== nepr-1 – Nuclear envelope phosphatase-regulatory subunit 1 homolog, Caenorhabditis elegans ==

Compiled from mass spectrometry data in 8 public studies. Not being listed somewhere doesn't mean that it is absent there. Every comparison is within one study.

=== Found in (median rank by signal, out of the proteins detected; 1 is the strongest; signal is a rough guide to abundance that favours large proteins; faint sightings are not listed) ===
- whole organism | rank 2900 of 5300 (1 study)
- whole animal | rank 3700 of 6000 (1 study)
- whole body | rank 3500 of 5200 (3 studies, 2000 to 3700)

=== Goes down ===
- whole L1 larvae of Caenorhabditis elegans lin-52(n771) mutants; UV-B (60 mJ/cm2, 6 h) vs mock treatment: 2.8x (n=5)

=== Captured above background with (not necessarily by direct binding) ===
- streptavidin pull-downs from whole-worm lysates of Caenorhabditis elegans; SUTU-7::TurboID pull-down vs rab-3 promoter TurboID control pull-down: 9.1x (n=3)
- anti-GFP immunoprecipitates from Caenorhabditis elegans animals; ENDU-2::EGFP pull-down vs control pull-down: quantified only in ENDU-2 IP (n=2)